**Chorismate mutase 3, chloroplastic (CM3), Arabidopsis thaliana**

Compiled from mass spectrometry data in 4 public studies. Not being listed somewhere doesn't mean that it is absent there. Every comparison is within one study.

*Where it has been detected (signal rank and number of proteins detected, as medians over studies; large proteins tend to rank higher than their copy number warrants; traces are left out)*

* cell suspension culture: no. 2500 of 4800 (1 study)
* whole plant: no. 4400 of 7700 (2 studies, 3100 to 5700)

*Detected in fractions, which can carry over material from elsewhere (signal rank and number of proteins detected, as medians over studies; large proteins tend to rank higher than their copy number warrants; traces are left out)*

* cell suspension culture, soluble fraction: no. 1200 of 6000 (1 study)